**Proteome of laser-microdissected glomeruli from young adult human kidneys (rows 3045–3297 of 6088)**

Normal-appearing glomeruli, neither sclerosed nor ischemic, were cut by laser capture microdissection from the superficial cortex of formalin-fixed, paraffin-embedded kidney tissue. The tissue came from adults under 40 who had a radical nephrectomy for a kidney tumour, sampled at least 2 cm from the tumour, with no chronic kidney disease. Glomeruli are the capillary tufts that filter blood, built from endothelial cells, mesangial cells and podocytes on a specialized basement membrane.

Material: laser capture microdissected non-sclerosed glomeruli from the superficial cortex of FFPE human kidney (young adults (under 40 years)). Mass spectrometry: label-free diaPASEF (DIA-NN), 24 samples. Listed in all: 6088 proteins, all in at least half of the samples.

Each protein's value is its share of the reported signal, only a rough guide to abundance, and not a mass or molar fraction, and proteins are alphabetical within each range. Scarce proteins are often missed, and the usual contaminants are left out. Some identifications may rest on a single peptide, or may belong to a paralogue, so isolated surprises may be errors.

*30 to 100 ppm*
Gene name	Accession	Protein name
ABI2	Q9NYB9	Abl interactor 2
ACE	P12821	Angiotensin-converting enzyme
ACSL4	O60488	Long-chain-fatty-acid--CoA ligase 4
ACSS1	Q9NUB1	Acetyl-coenzyme A synthetase 2-like, mitochondrial
ACTR10	Q9NZ32	Actin-related protein 10
ACTR1B	P42025	Beta-centractin
ADAM9	Q13443	Disintegrin and metalloproteinase domain-containing protein 9
AGO2	Q9UKV8	Protein argonaute-2
AGPAT3	Q9NRZ7	1-acyl-sn-glycerol-3-phosphate acyltransferase gamma
ALCAM	Q13740	CD166 antigen
ALG2	Q9H553	Alpha-1,3/1,6-mannosyltransferase ALG2
ANG	P03950	Angiogenin
AP1S3	Q96PC3	AP-1 complex subunit sigma-3
APBB2	Q92870	Amyloid beta precursor protein binding family B member 2
AQR	O60306	RNA helicase aquarius
ARL15	Q9NXU5	ADP-ribosylation factor-like protein 15
ARMC8	Q8IUR7	Armadillo repeat-containing protein 8
ARMT1	Q9H993	Damage-control phosphatase ARMT1
ARVCF	O00192	Splicing regulator ARVCF
ASAP2	O43150	Arf-GAP with SH3 domain, ANK repeat and PH domain-containing protein 2
ATP6V1B1	P15313	V-type proton ATPase subunit B, kidney isoform
B4GAT1	O43505	Beta-1,4-glucuronyltransferase 1
BAIAP2	Q9UQB8	BAR/IMD domain-containing adapter protein 2
BCKDHB	P21953	2-oxoisovalerate dehydrogenase subunit beta, mitochondrial
BDH1	Q02338	D-beta-hydroxybutyrate dehydrogenase, mitochondrial
BLOC1S4	Q9NUP1	Biogenesis of lysosome-related organelles complex 1 subunit 4
BTD	P43251	Biotinidase
BTF3	P20290	Transcription factor BTF3
C19orf53	Q9UNZ5	Leydig cell tumor 10 kDa protein homolog
C1R	P00736	Complement C1r subcomponent
C4BPB	P20851	C4b-binding protein beta chain
C8orf82	Q6P1X6	UPF0598 protein C8orf82
CAPS	Q13938	Calcyphosin
CASP3	P42574	Caspase-3
CAVIN3	Q969G5	Caveolae-associated protein 3
CD2BP2	O95400	CD2 antigen cytoplasmic tail-binding protein 2
CDC42BPA	Q5VT25	Serine/threonine-protein kinase MRCK alpha
CDH1	P12830	Cadherin-1
CDK11B	P21127	Cyclin-dependent kinase 11B
CDK9	P50750	Cyclin-dependent kinase 9
CDKN2AIP	Q9NXV6	CDKN2A-interacting protein
CFDP1	Q9UEE9	Craniofacial development protein 1
CHMP3	Q9Y3E7	Charged multivesicular body protein 3
CKAP5	Q14008	Cytoskeleton-associated protein 5
CNTN1	Q12860	Contactin-1
COA4	Q9NYJ1	Cytochrome c oxidase assembly factor 4 homolog, mitochondrial
COA6	Q5JTJ3	Cytochrome c oxidase assembly factor 6 homolog
COL5A1	P20908	Collagen alpha-1(V) chain
COL7A1	Q02388	Collagen alpha-1(VII) chain
COX7A2L	O14548	Cytochrome c oxidase subunit 7A2-like, mitochondrial
CPD	O75976	Carboxypeptidase D
CTPS2	Q9NRF8	CTP synthase 2
CTSH	P09668	Pro-cathepsin H
CTTNBP2NL	Q9P2B4	CTTNBP2 N-terminal-like protein
CUL4B	Q13620	Cullin-4B
CXorf38	Q8TB03	Uncharacterized protein CXorf38
CYBB	P04839	NADPH oxidase 2
CYP20A1	Q6UW02	Cytochrome P450 20A1
DDX50	Q9BQ39	ATP-dependent RNA helicase DDX50
DDX60	Q8IY21	Probable ATP-dependent RNA helicase DDX60
DENND4C	Q5VZ89	DENN domain-containing protein 4C
DERL1	Q9BUN8	Derlin-1
DHCR7	Q9UBM7	7-dehydrocholesterol reductase
DMD	P11532	Dystrophin
DNAJA3	Q96EY1	DnaJ homolog subfamily A member 3, mitochondrial
EARS2	Q5JPH6	Nondiscriminating glutamyl-tRNA synthetase EARS2, mitochondrial
EFR3A	Q14156	Protein EFR3 homolog A
EIF2B3	Q9NR50	Translation initiation factor eIF2B subunit gamma
EMC2	Q15006	ER membrane protein complex subunit 2
EMC6	Q9BV81	ER membrane protein complex subunit 6
EPX	P11678	Eosinophil peroxidase
FAF2	Q96CS3	FAS-associated factor 2
FCSK	Q8N0W3	L-fucose kinase
FGL2	Q14314	Fibroleukin
FIP1L1	Q6UN15	Pre-mRNA 3'-end-processing factor FIP1
FKBP8	Q14318	Peptidyl-prolyl cis-trans isomerase FKBP8
FLAD1	Q8NFF5	FAD synthase
FMNL3	Q8IVF7	Formin-like protein 3
FOXK1	P85037	Forkhead box protein K1
FRMD1	Q8N878	FERM domain-containing protein 1
FRY	Q5TBA9	Protein furry homolog
FYCO1	Q9BQS8	FYVE and coiled-coil domain-containing protein 1
GBP2	P32456	Guanylate-binding protein 2
GGCX	P38435	Vitamin K-dependent gamma-carboxylase
GHITM	Q9H3K2	Growth hormone-inducible transmembrane protein
GIPC1	O14908	PDZ domain-containing protein GIPC1
GNG2	P59768	Guanine nucleotide-binding protein G(I)/G(S)/G(O) subunit gamma-2
GNPDA2	Q8TDQ7	Glucosamine-6-phosphate deaminase 2
GORASP2	Q9H8Y8	Golgi reassembly-stacking protein 2
GRK2	P25098	Beta-adrenergic receptor kinase 1
GULP1	Q9UBP9	PTB domain-containing engulfment adapter protein 1
GYS1	P13807	Glycogen [starch] synthase, muscle
HABP2	Q14520	Factor VII-activating protease
HMGB3	O15347	High mobility group protein B3
HSPH1	Q92598	Heat shock protein 105 kDa
HTRA2	O43464	Serine protease HTRA2, mitochondrial
HTT	P42858	Huntingtin
IFT27	Q9BW83	Intraflagellar transport protein 27 homolog
IGHV1-69D	A0A0B4J2H0	Immunoglobulin heavy variable 1-69D
IGKV1-17	P01599	Immunoglobulin kappa variable 1-17
IGKV2-28	A0A075B6P5	Immunoglobulin kappa variable 2-28
IGLV9-49	A0A0B4J1Y8	Immunoglobulin lambda variable 9-49
IKBIP	Q70UQ0	Inhibitor of nuclear factor kappa-B kinase-interacting protein
IL1RAP	Q9NPH3	Interleukin-1 receptor accessory protein
KIAA1671	Q9BY89	Uncharacterized protein KIAA1671
KIF13A	Q9H1H9	Kinesin-like protein KIF13A
KIF2A	O00139	Kinesin-like protein KIF2A
KMO	O15229	Kynurenine 3-monooxygenase
KPNA1	P52294	Importin subunit alpha-5
KPNA3	O00505	Importin subunit alpha-4
LANCL2	Q9NS86	LanC-like protein 2
LGALSL	Q3ZCW2	Galectin-related protein
LSR	Q86X29	Lipolysis-stimulated lipoprotein receptor
LTBP4	Q8N2S1	Latent-transforming growth factor beta-binding protein 4
LUC7L3	O95232	Luc7-like protein 3
MAN2B2	Q9Y2E5	Epididymis-specific alpha-mannosidase
MBLAC2	Q68D91	Acyl-coenzyme A thioesterase MBLAC2
MFAP1	P55081	Microfibrillar-associated protein 1
MFSD6	Q6ZSS7	Major facilitator superfamily domain-containing protein 6
MGLL	Q99685	Monoglyceride lipase
MRPL17	Q9NRX2	Large ribosomal subunit protein bL17m
MRPL22	Q9NWU5	Large ribosomal subunit protein uL22m
MRPL43	Q8N983	Large ribosomal subunit protein mL43
MRPS27	Q92552	Small ribosomal subunit protein mS27
MRPS31	Q92665	Small ribosomal subunit protein mS31
MRTO4	Q9UKD2	mRNA turnover protein 4 homolog
MSRB2	Q9Y3D2	Methionine-R-sulfoxide reductase B2, mitochondrial
MST1	P26927	Hepatocyte growth factor-like protein
MT-ATP8	P03928	ATP synthase F(0) complex subunit 8
MVB12A	Q96EY5	Multivesicular body subunit 12A
NADSYN1	Q6IA69	Glutamine-dependent NAD(+) synthetase
NDUFAF3	Q9BU61	NADH dehydrogenase [ubiquinone] 1 alpha subcomplex assembly factor 3
NDUFB5	O43674	NADH dehydrogenase [ubiquinone] 1 beta subcomplex subunit 5, mitochondrial
NEMF	O60524	Ribosome quality control complex subunit NEMF
NFKBIA	P25963	NF-kappa-B inhibitor alpha
NLN	Q9BYT8	Neurolysin, mitochondrial
NLRX1	Q86UT6	NLR family member X1
NT5E	P21589	5'-nucleotidase
NTAN1	Q96AB6	Protein N-terminal asparagine amidohydrolase
NUCB2	P80303	Nucleobindin-2
NUDT2	P50583	Bis(5'-nucleosyl)-tetraphosphatase [asymmetrical]
NUMBL	Q9Y6R0	Numb-like protein
NUP205	Q92621	Nuclear pore complex protein Nup205
NUP50	Q9UKX7	Nuclear pore complex protein Nup50
OCIAD2	Q56VL3	OCIA domain-containing protein 2
OCRL	Q01968	Inositol polyphosphate 5-phosphatase OCRL
OSTC	Q9NRP0	Oligosaccharyltransferase complex subunit OSTC
PDE3A	Q14432	cGMP-inhibited 3',5'-cyclic phosphodiesterase 3A
PDK2	Q15119	[Pyruvate dehydrogenase (acetyl-transferring)] kinase isozyme 2, mitochondrial
PDPR	Q8NCN5	Pyruvate dehydrogenase phosphatase regulatory subunit, mitochondrial
PDS5A	Q29RF7	Sister chromatid cohesion protein PDS5 homolog A
PECR	Q9BY49	Peroxisomal trans-2-enoyl-CoA reductase
PEX5	P50542	Peroxisomal targeting signal 1 receptor
PFKFB2	O60825	6-phosphofructo-2-kinase/fructose-2,6-bisphosphatase 2
PFKP	Q01813	ATP-dependent 6-phosphofructokinase, platelet type
PKN1	Q16512	Serine/threonine-protein kinase N1
PLCD3	Q8N3E9	1-phosphatidylinositol 4,5-bisphosphate phosphodiesterase delta-3
PLGRKT	Q9HBL7	Plasminogen receptor (KT)
PM20D2	Q8IYS1	Xaa-Arg dipeptidase
PNMA1	Q8ND90	Paraneoplastic antigen Ma1
POFUT1	Q9H488	GDP-fucose protein O-fucosyltransferase 1
POLR2A	P24928	DNA-directed RNA polymerase II subunit RPB1
PPFIA1	Q13136	Liprin-alpha-1
PPID	Q08752	Peptidyl-prolyl cis-trans isomerase D
PPIH	O43447	Peptidyl-prolyl cis-trans isomerase H
PPM1B	O75688	Protein phosphatase 1B
PPM1N	Q8N819	Probable protein phosphatase 1N
PPP6C	O00743	Serine/threonine-protein phosphatase 6 catalytic subunit
PRKCD	Q05655	Protein kinase C delta type
PTCD3	Q96EY7	Small ribosomal subunit protein mS39
PTGFRN	Q9P2B2	Prostaglandin F2 receptor negative regulator
PTGR3	Q8N4Q0	Prostaglandin reductase 3
PTPN12	Q05209	Tyrosine-protein phosphatase non-receptor type 12
Q6ZSR9	Q6ZSR9	Uncharacterized protein FLJ45252
RAB29	O14966	Ras-related protein Rab-7L1
RAB43	Q86YS6	Ras-related protein Rab-43
RABEP2	Q9H5N1	Rab GTPase-binding effector protein 2
RABGAP1	Q9Y3P9	Rab GTPase-activating protein 1
RABL3	Q5HYI8	Rab-like protein 3
RBM17	Q96I25	Splicing factor 45
RCC2	Q9P258	Protein RCC2
RCN2	Q14257	Reticulocalbin-2
RECK	O95980	Reversion-inducing cysteine-rich protein with Kazal motifs
REPS1	Q96D71	RalBP1-associated Eps domain-containing protein 1
RGL2	O15211	Ral guanine nucleotide dissociation stimulator-like 2
RIGI	O95786	Antiviral innate immune response receptor RIG-I
RING1	Q06587	E3 ubiquitin-protein ligase RING1
RNF213	Q63HN8	E3 ubiquitin-protein ligase RNF213
RNPS1	Q15287	RNA-binding protein with serine-rich domain 1
RRAGA	Q7L523	Ras-related GTP-binding protein A
RRAGC	Q9HB90	Ras-related GTP-binding protein C
RTN2	O75298	Reticulon-2
RUSF1	Q96GQ5	RUS family member 1
SAP18	O00422	Histone deacetylase complex subunit SAP18
SAT2	Q96F10	Thialysine N-epsilon-acetyltransferase
SCARF2	Q96GP6	Scavenger receptor class F member 2
SDR39U1	Q9NRG7	Epimerase family protein SDR39U1
SELENOF	O60613	Selenoprotein F
SEMA4C	Q9C0C4	Semaphorin-4C
SERPINA6	P08185	Corticosteroid-binding globulin
SETD7	Q8WTS6	Histone-lysine N-methyltransferase SETD7
SGSH	P51688	N-sulphoglucosamine sulphohydrolase
SH3KBP1	Q96B97	SH3 domain-containing kinase-binding protein 1
SHROOM3	Q8TF72	Protein Shroom3
SLC17A5	Q9NRA2	Sialin
SLC23A1	Q9UHI7	Solute carrier family 23 member 1
SLC25A23	Q9BV35	Mitochondrial adenyl nucleotide antiporter SLC25A23
SLC27A1	Q6PCB7	Long-chain fatty acid transport protein 1
SLC30A9	Q6PML9	Proton-coupled zinc antiporter SLC30A9, mitochondrial
SLIT1	O75093	Slit homolog 1 protein
SMARCE1	Q969G3	SWI/SNF-related matrix-associated actin-dependent regulator of chromatin subfamily E member 1
SNRPE	P62304	Small nuclear ribonucleoprotein E
SNX8	Q9Y5X2	Sorting nexin-8
SPNS1	Q9H2V7	Protein spinster homolog 1
SPTLC2	O15270	Serine palmitoyltransferase 2
SRC	P12931	Proto-oncogene tyrosine-protein kinase Src
SRP72	O76094	Signal recognition particle subunit SRP72
SRPRA	P08240	Signal recognition particle receptor subunit alpha
STARD3NL	O95772	STARD3 N-terminal-like protein
STK10	O94804	Serine/threonine-protein kinase 10
STRIP1	Q5VSL9	Striatin-interacting protein 1
STX8	Q9UNK0	Syntaxin-8
SVIP	Q8NHG7	Small VCP/p97-interacting protein
SYNM	O15061	Synemin
TBC1D15	Q8TC07	TBC1 domain family member 15
TBC1D24	Q9ULP9	TBC1 domain family member 24
TBCC	Q15814	Tubulin-specific chaperone C
TBCEL	Q5QJ74	Tubulin-specific chaperone cofactor E-like protein
TEK	Q02763	Angiopoietin-1 receptor
TFRC	P02786	Transferrin receptor protein 1
THTPA	Q9BU02	Thiamine-triphosphatase
TIMM44	O43615	Mitochondrial import inner membrane translocase subunit TIM44
TLR3	O15455	Toll-like receptor 3
TMEM230	Q96A57	Transmembrane protein 230
TMEM88	Q6PEY1	Transmembrane protein 88
TP53BP1	Q12888	TP53-binding protein 1
TSC22D3	Q99576	TSC22 domain family protein 3
TSSC4	Q9Y5U2	U5 small nuclear ribonucleoprotein TSSC4
TTC7B	Q86TV6	Tetratricopeptide repeat protein 7B
TXNRD2	Q9NNW7	Thioredoxin reductase 2, mitochondrial
UAP1L1	Q3KQV9	UDP-N-acetylhexosamine pyrophosphorylase-like protein 1
UBE3A	Q05086	Ubiquitin-protein ligase E3A
UGT2A3	Q6UWM9	UDP-glucuronosyltransferase 2A3
USP10	Q14694	Ubiquitin carboxyl-terminal hydrolase 10
VBP1	P61758	Prefoldin subunit 3
VCAM1	P19320	Vascular cell adhesion protein 1
WDR44	Q5JSH3	WD repeat-containing protein 44
YTHDF2	Q9Y5A9	YTH domain-containing family protein 2
ZC3H15	Q8WU90	Zinc finger CCCH domain-containing protein 15

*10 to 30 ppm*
Gene name	Accession	Name
CD55	P08174	Complement decay-accelerating factor
MRPL37	Q9BZE1	Large ribosomal subunit protein mL37
NMNAT1	Q9HAN9	Nicotinamide/nicotinic acid mononucleotide adenylyltransferase 1
PKP1	Q13835	Plakophilin-1